Title: Ipo4 (Importin 4) in Rattus norvegicus

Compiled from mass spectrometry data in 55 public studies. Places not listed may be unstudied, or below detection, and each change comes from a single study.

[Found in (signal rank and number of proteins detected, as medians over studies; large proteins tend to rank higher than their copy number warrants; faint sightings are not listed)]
* spermatids; #120 of 4200 (1 study)
* spermatocytes; #170 of 4300 (1 study)
* testis; #410 of 4400 (2 studies, 350 to 480)
* heart primordium; #560 of 7200 (1 study)
* neurointermediate lobe of pituitary; #630 of 7400 (2 studies, 400 to 870)
* astrocytes; #470 of 3700 (1 study)
* primitive heart tube; #660 of 7100 (1 study)
* cardiac fibroblasts; #440 of 2800 (1 study)
* cardiomyocyte-neuron co-culture; #530 of 2500 (1 study)
* Sertoli cells; #720 of 4400 (1 study)
* oligodendrocyte precursor cells; #680 of 3400 (1 study)
* RCS cells; #740 of 3400 (1 study)
* cultured neuronal cells; #1000 of 6300 (1 study)
* PC12 cells; #1100 of 3700 (2 studies, 1000 to 1100)
* ovary; #860 of 2400 (1 study)
* cortical neurons; #1000 of 3300 (2 studies, 850 to 1200)
* NR8383 cells; #1500 of 6000 (1 study)
* INS-1 cells; #1400 of 5000 (1 study)
* INS-1E cells; #1700 of 6300 (2 studies, 1200 to 2200)
* medial prefrontal cortex; #1600 of 4500 (1 study)
* frontal cortex; #2000 of 6700 (1 study)
* R28 cells; #1600 of 4200 (1 study)
* nucleus accumbens; #1900 of 5900 (2 studies, 1700 to 2100)
* hippocampus; #1900 of 5200 (6 studies, 860 to 3300)
* trigeminal ganglion; #1900 of 4800 (1 study)
* cardiomyocytes; #1800 of 4000 (3 studies, 590 to 2000)
* brain; #1700 of 3300 (3 studies, 1500 to 3200)
* lung; #2700 of 7600 (2 studies, 2400 to 2900)
* medial amygdala; #2200 of 4500 (1 study)
* cerebral cortex; #2100 of 3900 (1 study)
* left atrium; #2600 of 5600 (1 study)
* prostate; #2100 of 3900 (1 study)
* bone marrow mesenchymal stromal cells; #2900 of 7300 (1 study)
* right atrium; #2800 of 5700 (1 study)
* liver; #2300 of 3900 (4 studies, 950 to 2800)
* right ventricle; #2700 of 5300 (1 study)
* heart; #3200 of 6400 (3 studies, 3000 to 3700)
* cerebellar white matter; #2800 of 4900 (1 study)
* left ventricle; #3000 of 5400 (1 study)
* thymus; #2500 of 3800 (1 study)
* atrial cardiomyocytes; #2700 of 4400 (1 study)
* spinal cord; #3400 of 6700 (2 studies, 2800 to 4100)
* cerebellum molecular layer; #3100 of 5100 (1 study)
* glomerulus; #3900 of 6200 (1 study)
* kidney; #4100 of 6500 (2 studies, 3400 to 4700)
* kidney tubules; #4000 of 5900 (1 study)

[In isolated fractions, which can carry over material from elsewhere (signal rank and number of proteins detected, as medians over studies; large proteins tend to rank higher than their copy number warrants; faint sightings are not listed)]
* INS-1E cells, cytoplasm; #1100 of 6800 (1 study)
* cultured neuronal cells, culture medium; #790 of 2900 (1 study)
* L6 myoblasts, membranes; #1200 of 6200 (1 study)

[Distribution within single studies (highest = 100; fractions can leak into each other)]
* testis 100, skeletal muscle 10, lung 9, kidney 7
* fractions of INS-1E cells: cytoplasm 100, whole 37, nucleus 9, membranes 3

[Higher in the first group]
* Tbx18 transduction vs GFP transduction [neonatal rat ventricular myocytes in culture]: 1.4x (n=5)

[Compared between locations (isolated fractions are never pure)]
* cytoplasm vs total lysate [Rattus norvegicus INS-1E cells]: 2.1x higher (n=3)
* membrane fraction vs total lysate [Rattus norvegicus INS-1E cells]: 14x lower (n=3)
* nucleus vs total lysate [Rattus norvegicus INS-1E cells]: 4.1x lower (n=3)
* left atrium vs left ventricle [heart tissue of rats]: 1.5x higher (n=3)
* testis vs kidney [Rattus norvegicus]: 15x higher (n=4)
* testis vs liver [Rattus norvegicus]: 4.8x higher (n=3)